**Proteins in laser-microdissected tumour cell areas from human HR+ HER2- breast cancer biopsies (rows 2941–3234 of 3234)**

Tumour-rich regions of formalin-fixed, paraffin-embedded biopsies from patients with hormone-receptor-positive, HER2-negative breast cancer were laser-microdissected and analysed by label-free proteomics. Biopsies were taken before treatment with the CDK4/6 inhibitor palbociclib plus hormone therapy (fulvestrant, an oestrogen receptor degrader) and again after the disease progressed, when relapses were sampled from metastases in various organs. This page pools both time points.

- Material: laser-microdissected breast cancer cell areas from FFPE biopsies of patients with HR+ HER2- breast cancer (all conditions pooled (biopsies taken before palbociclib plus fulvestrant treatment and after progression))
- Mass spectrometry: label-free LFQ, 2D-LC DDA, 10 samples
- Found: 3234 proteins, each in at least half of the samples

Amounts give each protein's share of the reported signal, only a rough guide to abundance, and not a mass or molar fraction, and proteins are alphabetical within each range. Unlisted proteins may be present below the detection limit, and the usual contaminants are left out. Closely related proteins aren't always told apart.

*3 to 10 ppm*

| symbol | accession | protein name |
| --- | --- | --- |
| ABCB6 | Q9NP58 | ATP-binding cassette sub-family B member 6 |
| ACY1 | Q03154 | Aminoacylase-1 |
| ACYP1 | P07311 | Acylphosphatase-1 |
| ADGRE5 | P48960 | Adhesion G protein-coupled receptor E5 |
| AKR1C2 | P52895 | Aldo-keto reductase family 1 member C2 |
| ATP2C1 | P98194 | Calcium-transporting ATPase type 2C member 1 |
| BRD2 | P25440 | Bromodomain-containing protein 2 |
| BUD31 | P41223 | Protein BUD31 homolog |
| CAVIN3 | Q969G5 | Caveolae-associated protein 3 |
| CDK11A/CDK11B | Q9UQ88 | Cyclin-dependent kinase 11A |
| CHD2 | O14647 | Chromodomain-helicase-DNA-binding protein 2 |
| CIAO2B | Q9Y3D0 | Cytosolic iron-sulfur assembly component 2B |
| CLASP1 | Q7Z460 | CLIP-associating protein 1 |
| CLCC1 | Q96S66 | Chloride channel CLIC-like protein 1 |
| COMMD5 | Q9GZQ3 | COMM domain-containing protein 5 |
| CORO2A | Q92828 | Coronin-2A |
| CYBB | P04839 | NADPH oxidase 2 |
| DAG1 | Q14118 | Dystroglycan 1 |
| DCP1A | Q9NPI6 | mRNA-decapping enzyme 1A |
| DDX56 | Q9NY93 | Probable ATP-dependent RNA helicase DDX56 |
| DENND10/DENND10P1 | Q8TCE6 | DENN domain-containing protein 10 |
| DHTKD1 | Q96HY7 | 2-oxoadipate dehydrogenase complex component E1 |
| DIS3 | Q9Y2L1 | Exosome complex exonuclease RRP44 |
| DLGAP4 | Q9Y2H0 | Disks large-associated protein 4 |
| DNAJC3 | Q13217 | DnaJ homolog subfamily C member 3 |
| DPF2 | Q92785 | Zinc finger protein ubi-d4 |
| DYSF | O75923 | Dysferlin |
| EIF2B4 | Q9UI10 | Translation initiation factor eIF2B subunit delta |
| EPM2AIP1 | Q7L775 | EPM2A-interacting protein 1 |
| ERCC3 | P19447 | General transcription and DNA repair factor IIH helicase/translocase subunit XPB |
| ERG28 | Q9UKR5 | Ergosterol biosynthetic protein 28 homolog |
| ERI3 | O43414 | ERI1 exoribonuclease 3 |
| FAF1 | Q9UNN5 | FAS-associated factor 1 |
| FHL3 | Q13643 | Four and a half LIM domains protein 3 |
| GBP2 | P32456 | Guanylate-binding protein 2 |
| GIMAP1 | Q8WWP7 | GTPase IMAP family member 1 |
| GNAI1 | P63096 | Guanine nucleotide-binding protein G(i) subunit alpha-1 |
| GNPTG | Q9UJJ9 | N-acetylglucosamine-1-phosphotransferase subunit gamma |
| GPKOW | Q92917 | G-patch domain and KOW motifs-containing protein |
| GTF3C3 | Q9Y5Q9 | General transcription factor 3C polypeptide 3 |
| H6PD | O95479 | GDH/6PGL endoplasmic bifunctional protein |
| HEATR1 | Q9H583 | HEAT repeat-containing protein 1 |
| INTS3 | Q68E01 | Integrator complex subunit 3 |
| ISLR | O14498 | Immunoglobulin superfamily containing leucine-rich repeat protein |
| ITCH | Q96J02 | E3 ubiquitin-protein ligase Itchy homolog |
| ITPK1 | Q13572 | Inositol-tetrakisphosphate 1-kinase |
| JMJD6 | Q6NYC1 | Bifunctional arginine demethylase and lysyl-hydroxylase JMJD6 |
| KIAA2013 | Q8IYS2 | Uncharacterized protein KIAA2013 |
| L2HGDH | Q9H9P8 | L-2-hydroxyglutarate dehydrogenase, mitochondrial |
| LRG1 | P02750 | Leucine-rich alpha-2-glycoprotein |
| MAP3K20 | Q9NYL2 | Mitogen-activated protein kinase kinase kinase 20 |
| METTL3 | Q86U44 | N(6)-adenosine-methyltransferase catalytic subunit METTL3 |
| MRI1 | Q9BV20 | Methylthioribose-1-phosphate isomerase |
| MRPS30 | Q9NP92 | Large ribosomal subunit protein mL65 |
| MRTFB | Q9ULH7 | Myocardin-related transcription factor B |
| MTA3 | Q9BTC8 | Metastasis-associated protein MTA3 |
| MYO1F | O00160 | Unconventional myosin-If |
| NDE1 | Q9NXR1 | Nuclear distribution protein nudE homolog 1 |
| NEBL | O76041 | Nebulette |
| NME4 | O00746 | Nucleoside diphosphate kinase, mitochondrial |
| NRDC | O43847 | Nardilysin |
| OCRL | Q01968 | Inositol polyphosphate 5-phosphatase OCRL |
| PACSIN3 | Q9UKS6 | Protein kinase C and casein kinase substrate in neurons protein 3 |
| PALM2AKAP2 | Q9Y2D5 | PALM2-AKAP2 fusion protein |
| PAXBP1 | Q9Y5B6 | PAX3- and PAX7-binding protein 1 |
| PCIF1 | Q9H4Z3 | mRNA (2'-O-methyladenosine-N(6)-)-methyltransferase |
| PCYT2 | Q99447 | Ethanolamine-phosphate cytidylyltransferase |
| PDCD11 | Q14690 | Protein RRP5 homolog |
| PDCL3 | Q9H2J4 | Phosducin-like protein 3 |
| PDE12 | Q6L8Q7 | 2',5'-phosphodiesterase 12 |
| PHF8/PHF2 | Q9UPP1 | Histone lysine demethylase PHF8 |
| PKLR | P30613 | Pyruvate kinase PKLR |
| PKN2 | Q16513 | Serine/threonine-protein kinase N2 |
| PLCG1 | P19174 | 1-phosphatidylinositol 4,5-bisphosphate phosphodiesterase gamma-1 |
| PLVAP | Q9BX97 | Plasmalemma vesicle-associated protein |
| POLE3 | Q9NRF9 | DNA polymerase epsilon subunit 3 |
| POLR2H | P52434 | DNA-directed RNA polymerases I, II, and III subunit RPABC3 |
| PPIL2 | Q13356 | RING-type E3 ubiquitin-protein ligase PPIL2 |
| RBM15 | Q96T37 | RNA-binding protein 15 |
| RNMT | O43148 | mRNA cap guanine-N(7) methyltransferase |
| RRM1 | P23921 | Ribonucleoside-diphosphate reductase large subunit |
| RRP1B | Q14684 | Ribosomal RNA processing protein 1 homolog B |
| RTKN | Q9BST9 | Rhotekin |
| SAP130 | Q9H0E3 | Histone deacetylase complex subunit SAP130 |
| SELENOF | O60613 | Selenoprotein F |
| SHC1 | P29353 | SHC-transforming protein 1 |
| SHOC2 | Q9UQ13 | Leucine-rich repeat protein SHOC-2 |
| SLC7A5 | Q01650 | Large neutral amino acids transporter small subunit 1 |
| SMAP2 | Q8WU79 | Stromal membrane-associated protein 2 |
| SNX4 | O95219 | Sorting nexin-4 |
| SOD3 | P08294 | Extracellular superoxide dismutase [Cu-Zn] |
| STARD7 | Q9NQZ5 | StAR-related lipid transfer protein 7, mitochondrial |
| STX16 | O14662 | Syntaxin-16 |
| STX18 | Q9P2W9 | Syntaxin-18 |
| TAOK3 | Q9H2K8 | Serine/threonine-protein kinase TAO3 |
| TBC1D10B | Q4KMP7 | TBC1 domain family member 10B |
| TNIK/MAP4K4/MINK1 | Q9UKE5 | TRAF2 and NCK-interacting protein kinase |
| TRAM1 | Q15629 | Translocating chain-associated membrane protein 1 |
| TRIM21 | P19474 | E3 ubiquitin-protein ligase TRIM21 |
| TRIM33 | Q9UPN9 | E3 ubiquitin-protein ligase TRIM33 |
| TRIM47 | Q96LD4 | E3 ubiquitin-protein ligase TRIM47 |
| TRIP13 | Q15645 | Pachytene checkpoint protein 2 homolog |
| TRIP6 | Q15654 | Thyroid receptor-interacting protein 6 |
| TRMT2A | Q8IZ69 | tRNA (uracil-5-)-methyltransferase homolog A |
| TTC1 | Q99614 | Tetratricopeptide repeat protein 1 |
| TTN | Q8WZ42 | Titin |
| UBE2C | O00762 | Ubiquitin-conjugating enzyme E2 C |
| UBE3C | Q15386 | Ubiquitin-protein ligase E3C |
| UBR7 | Q8N806 | Putative E3 ubiquitin-protein ligase UBR7 |
| USE1 | Q9NZ43 | Vesicle transport protein USE1 |
| USP24 | Q9UPU5 | Ubiquitin carboxyl-terminal hydrolase 24 |
| VIPAS39 | Q9H9C1 | Spermatogenesis-defective protein 39 homolog |
| VPS13C | Q709C8 | Intermembrane lipid transfer protein VPS13C |
| VPS33A | Q96AX1 | Vacuolar protein sorting-associated protein 33A |
| YME1L1 | Q96TA2 | ATP-dependent zinc metalloprotease YME1L1 |
| YTHDC2 | Q9H6S0 | 3'-5' RNA helicase YTHDC2 |
| ZC3H11A | O75152 | Zinc finger CCCH domain-containing protein 11A |
| ZC3H14 | Q6PJT7 | Zinc finger CCCH domain-containing protein 14 |
| ZMYM3 | Q14202 | Zinc finger MYM-type protein 3 |
| ZNF787 | Q6DD87 | Zinc finger protein 787 |

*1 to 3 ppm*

| gene name | accession | protein name |
| --- | --- | --- |
| AACS | Q86V21 | Acetoacetyl-CoA synthetase |
| AARS2 | Q5JTZ9 | Alanine--tRNA ligase, mitochondrial |
| ACAP2 | Q15057 | Arf-GAP with coiled-coil, ANK repeat and PH domain-containing protein 2 |
| ACE | P12821 | Angiotensin-converting enzyme |
| AHNAK2 | Q8IVF2 | Protein AHNAK2 |
| AKAP1 | Q92667 | A-kinase anchor protein 1, mitochondrial |
| ALDH1L2 | Q3SY69 | Mitochondrial 10-formyltetrahydrofolate dehydrogenase |
| ALG2 | Q9H553 | Alpha-1,3/1,6-mannosyltransferase ALG2 |
| AMACR | Q9UHK6 | Alpha-methylacyl-CoA racemase |
| ARHGAP5 | Q13017 | Rho GTPase-activating protein 5 |
| ARHGEF2 | Q92974 | Rho guanine nucleotide exchange factor 2 |
| ARMCX1 | Q9P291 | Armadillo repeat-containing X-linked protein 1 |
| ASCC3 | Q8N3C0 | Activating signal cointegrator 1 complex subunit 3 |
| ATL2 | Q8NHH9 | Atlastin-2 |
| ATRX | P46100 | Transcriptional regulator ATRX |
| AVL9 | Q8NBF6 | Late secretory pathway protein AVL9 homolog |
| BAK1 | Q16611 | Bcl-2 homologous antagonist/killer |
| BAZ1A | Q9NRL2 | Bromodomain adjacent to zinc finger domain protein 1A |
| BCL7C/BCL7B/BCL7A | Q8WUZ0 | B-cell CLL/lymphoma 7 protein family member C |
| BCR | P11274 | Breakpoint cluster region protein |
| BRD7 | Q9NPI1 | Bromodomain-containing protein 7 |
| BSDC1 | Q9NW68 | BSD domain-containing protein 1 |
| BSPRY | Q5W0U4 | B box and SPRY domain-containing protein |
| C9orf78 | Q9NZ63 | Splicing factor C9orf78 |
| CASP1 | P29466 | Caspase-1 |
| CDC73 | Q6P1J9 | Parafibromin |
| CDKN2AIP | Q9NXV6 | CDKN2A-interacting protein |
| CEP170 | Q5SW79 | Centrosomal protein of 170 kDa |
| CFD | P00746 | Complement factor D |
| CLSTN1 | O94985 | Calsyntenin-1 |
| COMMD10 | Q9Y6G5 | COMM domain-containing protein 10 |
| CPS1 | P31327 | Carbamoyl-phosphate synthase [ammonia], mitochondrial |
| CSPG4 | Q6UVK1 | Chondroitin sulfate proteoglycan 4 |
| CWF19L1 | Q69YN2 | CWF19-like protein 1 |
| CYGB | Q8WWM9 | Cytoglobin |
| DCUN1D1 | Q96GG9 | DCN1-like protein 1 |
| DDX10 | Q13206 | Probable ATP-dependent RNA helicase DDX10 |
| DDX20 | Q9UHI6 | Probable ATP-dependent RNA helicase DDX20 |
| DDX50 | Q9BQ39 | ATP-dependent RNA helicase DDX50 |
| DECR2 | Q9NUI1 | Peroxisomal 2,4-dienoyl-CoA reductase [(3E)-enoyl-CoA-producing] |
| DES | P17661 | Desmin |
| DHX29 | Q7Z478 | ATP-dependent RNA helicase DHX29 |
| DHX8 | Q14562 | ATP-dependent RNA helicase DHX8 |
| DIDO1 | Q9BTC0 | Death-inducer obliterator 1 |
| DIP2B | Q9P265 | Disco-interacting protein 2 homolog B |
| DNAH3 | Q8TD57 | Dynein axonemal heavy chain 3 |
| EEFSEC | P57772 | Selenocysteine-specific elongation factor |
| EML3 | Q32P44 | Echinoderm microtubule-associated protein-like 3 |
| EPB41 | P11171 | Protein 4.1 |
| EVPL | Q92817 | Envoplakin |
| EXOC6 | Q8TAG9 | Exocyst complex component 6 |
| FAM114A2 | Q9NRY5 | Protein FAM114A2 |
| FAR1 | Q8WVX9 | Fatty acyl-CoA reductase 1 |
| FASTKD5 | Q7L8L6 | FAST kinase domain-containing protein 5, mitochondrial |
| FBN2 | P35556 | Fibrillin-2 |
| FKBP7 | Q9Y680 | Peptidyl-prolyl cis-trans isomerase FKBP7 |
| FKBP8 | Q14318 | Peptidyl-prolyl cis-trans isomerase FKBP8 |
| FNBP1L | Q5T0N5 | Formin-binding protein 1-like |
| FOXA1 | P55317 | Hepatocyte nuclear factor 3-alpha |
| FYCO1 | Q9BQS8 | FYVE and coiled-coil domain-containing protein 1 |
| GLYATL3 | Q5SZD4 | Glycine N-acyltransferase-like protein 3 |
| GNL2 | Q13823 | Nucleolar GTP-binding protein 2 |
| GOPC | Q9HD26 | Golgi-associated PDZ and coiled-coil motif-containing protein |
| GPC4 | O75487 | Glypican-4 |
| GTF3C2 | Q8WUA4 | General transcription factor 3C polypeptide 2 |
| GYS1 | P13807 | Glycogen [starch] synthase, muscle |
| HDDC3 | Q8N4P3 | Guanosine-3',5'-bis(diphosphate) 3'-pyrophosphohydrolase MESH1 |
| INTS4 | Q96HW7 | Integrator complex subunit 4 |
| IPO8 | O15397 | Importin-8 |
| KDM2A | Q9Y2K7 | Lysine-specific demethylase 2A |
| KDM3B | Q7LBC6 | Lysine-specific demethylase 3B |
| KLC3 | Q6P597 | Kinesin light chain 3 |
| LAS1L | Q9Y4W2 | Ribosomal biogenesis protein LAS1L |
| LMO7 | Q8WWI1 | LIM domain only protein 7 |
| LMOD1 | P29536 | Leiomodin-1 |
| LTBP4 | Q8N2S1 | Latent-transforming growth factor beta-binding protein 4 |
| MEMO1 | Q9Y316 | Protein MEMO1 |
| METTL14 | Q9HCE5 | N(6)-adenosine-methyltransferase non-catalytic subunit METTL14 |
| MOB4 | Q9Y3A3 | MOB-like protein phocein |
| MRPL45 | Q9BRJ2 | Large ribosomal subunit protein mL45 |
| MTMR12 | Q9C0I1 | Myotubularin-related protein 12 |
| MTX3 | Q5HYI7 | Metaxin-3 |
| NAGLU | P54802 | Alpha-N-acetylglucosaminidase |
| NCAPD2 | Q15021 | Condensin complex subunit 1 |
| NCDN | Q9UBB6 | Neurochondrin |
| NCOR1 | O75376 | Nuclear receptor corepressor 1 |
| NDUFAF3 | Q9BU61 | NADH dehydrogenase [ubiquinone] 1 alpha subcomplex assembly factor 3 |
| NOL10 | Q9BSC4 | Nucleolar protein 10 |
| NOP9 | Q86U38 | Nucleolar protein 9 |
| NR2F1/NR2F2/NR2F6 | P10589 | COUP transcription factor 1 |
| NUBP1 | P53384 | Cytosolic Fe-S cluster assembly factor NUBP1 |
| NUCKS1 | Q9H1E3 | Nuclear ubiquitous casein and cyclin-dependent kinase substrate 1 |
| OXA1L | Q15070 | Mitochondrial inner membrane protein OXA1L |
| PARP14 | Q460N5 | Protein mono-ADP-ribosyltransferase PARP14 |
| PDPK2P/PDPK1 | Q6A1A2 | Putative 3-phosphoinositide-dependent protein kinase 2 |
| PEX5 | P50542 | Peroxisomal targeting signal 1 receptor |
| PHF3 | Q92576 | PHD finger protein 3 |
| PHPT1 | Q9NRX4 | 14 kDa phosphohistidine phosphatase |
| PHYH | O14832 | Phytanoyl-CoA dioxygenase, peroxisomal |
| PIGO | Q8TEQ8 | GPI ethanolamine phosphate transferase 3, catalytic subunit |
| PKN1 | Q16512 | Serine/threonine-protein kinase N1 |
| PLOD2 | O00469 | Procollagen-lysine,2-oxoglutarate 5-dioxygenase 2 |
| POLR1E | Q9GZS1 | DNA-directed RNA polymerase I subunit RPA49 |
| POMGNT1 | Q8WZA1 | Protein O-linked-mannose beta-1,2-N-acetylglucosaminyltransferase 1 |
| PPAN | Q9NQ55 | Suppressor of SWI4 1 homolog |
| PPP2R5E | Q16537 | Serine/threonine-protein phosphatase 2A 56 kDa regulatory subunit epsilon isoform |
| PTGR3 | Q8N4Q0 | Prostaglandin reductase 3 |
| RABAC1 | Q9UI14 | Prenylated Rab acceptor protein 1 |
| RABEP2 | Q9H5N1 | Rab GTPase-binding effector protein 2 |
| RABL3 | Q5HYI8 | Rab-like protein 3 |
| RANBP9 | Q96S59 | Ran-binding protein 9 |
| RBP4 | P02753 | Retinol-binding protein 4 |
| RDH14 | Q9HBH5 | Retinol dehydrogenase 14 |
| RHBDF1 | Q96CC6 | Inactive rhomboid protein 1 |
| SBF1 | O95248 | Myotubularin-related protein 5 |
| SCO2 | O43819 | Protein SCO2 homolog, mitochondrial |
| SERPINF2 | P08697 | Alpha-2-antiplasmin |
| SGCD | Q92629 | Delta-sarcoglycan |
| SHMT1 | P34896 | Serine hydroxymethyltransferase, cytosolic |
| SHROOM2 | Q13796 | Protein Shroom2 |
| SIPA1L3 | O60292 | Signal-induced proliferation-associated 1-like protein 3 |
| SKIC3 | Q6PGP7 | Superkiller complex protein 3 |
| SLC25A33/SLC25A36 | Q9BSK2 | Solute carrier family 25 member 33 |
| SLC27A1 | Q6PCB7 | Long-chain fatty acid transport protein 1 |
| SLC4A1 | P02730 | Band 3 anion transport protein |
| SLC9A1 | P19634 | Sodium/hydrogen exchanger 1 |
| SLFN13/SLFN11 | Q68D06 | Schlafen family member 13 |
| SMARCA2 | P51531 | SWI/SNF-related matrix-associated actin-dependent regulator of chromatin subfamily A member 2 |
| SMARCB1 | Q12824 | SWI/SNF-related matrix-associated actin-dependent regulator of chromatin subfamily B member 1 |
| SNX17 | Q15036 | Sorting nexin-17 |
| SORBS1 | Q9BX66 | Sorbin and SH3 domain-containing protein 1 |
| SPATS2 | Q86XZ4 | Spermatogenesis-associated serine-rich protein 2 |
| SPTA1 | P02549 | Spectrin alpha chain, erythrocytic 1 |
| SQLE | Q14534 | Squalene monooxygenase |
| STRBP | Q96SI9 | Spermatid perinuclear RNA-binding protein |
| STX10 | O60499 | Syntaxin-10 |
| SYTL4 | Q96C24 | Synaptotagmin-like protein 4 |
| TDRKH | Q9Y2W6 | Tudor and KH domain-containing protein |
| TFB2M | Q9H5Q4 | Dimethyladenosine transferase 2, mitochondrial |
| THOC5 | Q13769 | THO complex subunit 5 |
| TLN2 | Q9Y4G6 | Talin-2 |
| TMEM184C | Q9NVA4 | Transmembrane protein 184C |
| TMEM230 | Q96A57 | Transmembrane protein 230 |
| TNPO3 | Q9Y5L0 | Transportin-3 |
| TNXB | P22105 | Tenascin-X |
| TPRN | Q4KMQ1 | Taperin |
| TRAFD1 | O14545 | TRAF-type zinc finger domain-containing protein 1 |
| TSR1 | Q2NL82 | Pre-rRNA-processing protein TSR1 homolog |
| TSR2 | Q969E8 | Pre-rRNA-processing protein TSR2 homolog |
| TTC27 | Q6P3X3 | Tetratricopeptide repeat protein 27 |
| WAPL | Q7Z5K2 | Wings apart-like protein homolog |
| WASHC3 | Q9Y3C0 | WASH complex subunit 3 |
| WASHC5 | Q12768 | WASH complex subunit 5 |
| WNK1 | Q9H4A3 | Serine/threonine-protein kinase WNK1 |
| YAP1 | P46937 | Transcriptional coactivator YAP1 |
| YTHDF2 | Q9Y5A9 | YTH domain-containing family protein 2 |
| ZBTB10 | Q96DT7 | Zinc finger and BTB domain-containing protein 10 |
| ZC3H4 | Q9UPT8 | Zinc finger CCCH domain-containing protein 4 |
| ZNF326 | Q5BKZ1 | DBIRD complex subunit ZNF326 |

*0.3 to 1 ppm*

| symbol | accession | protein |
| --- | --- | --- |
| CHGA | P10645 | Chromogranin-A |
| ITGA5 | P08648 | Integrin alpha-5 |
| MAPRE2 | Q15555 | Microtubule-associated protein RP/EB family member 2 |
| MIOS | Q9NXC5 | GATOR2 complex protein MIOS |
| MUC6 | Q6W4X9 | Mucin-6 |
| MYO9B | Q13459 | Unconventional myosin-IXb |
| NCAM2 | O15394 | Neural cell adhesion molecule 2 |
| NT5DC1 | Q5TFE4 | 5'-nucleotidase domain-containing protein 1 |
| PGM5 | Q15124 | Phosphoglucomutase-like protein 5 |
| RPUSD2 | Q8IZ73 | Pseudouridylate synthase RPUSD2 |
| SHANK2 | Q9UPX8 | SH3 and multiple ankyrin repeat domains protein 2 |
| SPTB | P11277 | Spectrin beta chain, erythrocytic |
| SYNE3 | Q6ZMZ3 | Nesprin-3 |
| ZMYM2 | Q9UBW7 | Zinc finger MYM-type protein 2 |

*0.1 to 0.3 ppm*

| gene | accession | protein |
| --- | --- | --- |
| ATP4A | P20648 | Potassium-transporting ATPase alpha chain 1 |